# Rattus norvegicus Coq3 – Ubiquinone biosynthesis O-methyltransferase, mitochondrial [Q63159]

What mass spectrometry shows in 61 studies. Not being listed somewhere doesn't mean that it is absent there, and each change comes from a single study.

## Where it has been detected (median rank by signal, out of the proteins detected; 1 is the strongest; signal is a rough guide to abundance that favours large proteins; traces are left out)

left ventricle — no. 530 of 5400 (1 study)
right ventricle — no. 550 of 3200 (2 studies, 520 to 580)
atrial cardiomyocytes — no. 740 of 4400 (1 study)
heart ventricle — no. 530 of 2100 (1 study)
right atrium — no. 870 of 5700 (1 study)
heart left ventricle — no. 660 of 3300 (4 studies, 520 to 810)
muscle — no. 450 of 1400 (1 study)
left atrium — no. 990 of 5600 (1 study)
plantaris muscle — no. 490 of 1100 (1 study)
primary hepatocytes — no. 690 of 2200 (1 study)
heart — no. 730 of 2100 (13 studies, middle half 570 to 1000)
skeletal muscle — no. 910 of 2600 (2 studies, 880 to 950)
kidney tubules — no. 1500 of 5900 (1 study)
cerebellum molecular layer — no. 1600 of 5100 (1 study)
kidney — no. 1900 of 5100 (5 studies, 1400 to 3200)
cerebellar white matter — no. 1800 of 4900 (1 study)
cerebral cortex — no. 1700 of 3900 (1 study)
glomerulus — no. 2100 of 6200 (1 study)
liver — no. 1600 of 3400 (11 studies, middle half 1300 to 1800)
cardiomyocytes — no. 1700 of 3500 (4 studies, 640 to 2600)
testis — no. 1900 of 4200 (2 studies)
spermatocytes — no. 2200 of 4300 (1 study)
spermatids — no. 2200 of 4200 (1 study)
nucleus accumbens — no. 2900 of 5900 (2 studies, 2800 to 2900)
prostate — no. 2300 of 3900 (1 study)
R28 cells — no. 2600 of 4200 (1 study)
spinal cord — no. 3000 of 5500 (4 studies, 2000 to 4400)
medial amygdala — no. 2700 of 4500 (1 study)
Sertoli cells — no. 2700 of 4400 (1 study)
brain — no. 3300 of 5800 (2 studies, 2300 to 4300)
hippocampus — no. 4000 of 8500 (2 studies, 3500 to 4500)
frontal cortex — no. 3700 of 5800 (2 studies, 3000 to 4300)
NR8383 cells — no. 3900 of 6000 (1 study)
neurointermediate lobe of pituitary — no. 4100 of 6800 (1 study)
INS-1E cells — no. 5400 of 10000 (1 study)

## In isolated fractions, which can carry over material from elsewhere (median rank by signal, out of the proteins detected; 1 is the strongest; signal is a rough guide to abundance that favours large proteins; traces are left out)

right ventricle, mitochondria — no. 660 of 2500 (1 study)
liver, microsomes — no. 1100 of 5400 (1 study)

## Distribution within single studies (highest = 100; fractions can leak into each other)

heart 100, skeletal muscle 42, liver 20, kidney 11, down to brain 6
skeletal muscle 100, kidney 70, testis 44, lung 10
fractions of INS-1E cells: membranes 100, whole 38, nucleus 14

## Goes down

Tbx18 transduction vs GFP transduction — neonatal rat ventricular myocytes in culture — 1.5× (n=5)

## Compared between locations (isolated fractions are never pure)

cardiac fibroblasts vs cardiomyocytes — Rattus norvegicus — quantified only in cardiomyocytes (n=3)
membrane fraction vs total lysate — Rattus norvegicus INS-1E cells — 2.2× higher (n=3)
nucleus vs total lysate — Rattus norvegicus INS-1E cells — 2.6× lower (n=3)
left atrium vs left ventricle — heart tissue of rats — 2.7× lower (n=3)
lung vs kidney — Rattus norvegicus — 7.4× lower (n=4)
skeletal muscle vs liver, both fresh frozen — Rattus norvegicus — 4.6× higher (n=4)
skeletal muscle vs heart — Rattus norvegicus — 2× lower (n=8, technical repeats)
leg muscle vs kidney — Rattus norvegicus — 1.6× higher (n=4)
testis vs liver, both fresh frozen — Rattus norvegicus — 1.8× lower (n=4)
testis vs kidney — Rattus norvegicus — 1.5× lower (n=4)